== OTUB1 (Ubiquitin thioesterase) in Bos taurus ==

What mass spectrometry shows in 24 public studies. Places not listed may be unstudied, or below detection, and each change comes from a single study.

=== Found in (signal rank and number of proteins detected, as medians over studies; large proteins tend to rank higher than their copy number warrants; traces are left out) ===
submandibular gland | #280 of 3100 (1 study)
vitreous humor | #300 of 1200 (1 study)
arcuate nucleus | #620 of 4300 (1 study)
oocytes | #330 of 840 (1 study)
testis | #760 of 4400 (1 study)
granulosa cells | #760 of 4100 (1 study)
anterior pituitary | #790 of 3800 (1 study)
cumulus cells | #620 of 2100 (1 study)
kidney | #1000 of 5200 (1 study)
rumen epithelium | #790 of 3000 (1 study)
corpus luteum | #610 of 1700 (1 study)
blastocyst | #740 of 2300 (1 study)
endometrial epithelial cells | #630 of 1700 (1 study)
cerebral cortex | #550 of 1200 (1 study)
sperm | #850 of 2100 (2 studies, 710 to 990)
myoblasts | #1300 of 4800 (1 study)
skeletal muscle | #590 of 940 (1 study)
embryo | #910 of 1700 (1 study)
MDBK cells | #1500 of 3100 (1 study)
milk somatic cells | #1000 of 1500 (1 study)
MDBK cells (Bos taurus with Caprine alphaherpesvirus 1) | #1600 of 3100 (1 study)

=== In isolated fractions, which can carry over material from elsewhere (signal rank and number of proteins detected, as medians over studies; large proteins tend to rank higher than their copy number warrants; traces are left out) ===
vitreous humor, extracellular vesicles | #79 of 970 (1 study)
oviduct, decellularized extracellular matrix | #410 of 2500 (1 study)
endometrium, decellularized extracellular matrix | #380 of 1900 (1 study)
uterine fluid, extracellular vesicles | #470 of 2100 (1 study)
ovarian cortex, decellularized extracellular matrix | #480 of 1900 (1 study)
ovarian medulla, decellularized extracellular matrix | #580 of 2200 (1 study)

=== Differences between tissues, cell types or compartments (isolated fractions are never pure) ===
outer cortex region 2 vs inner cortex, in insoluble fraction of lens cortex fiber cells from bovine lenses: 3-fold higher (n=4)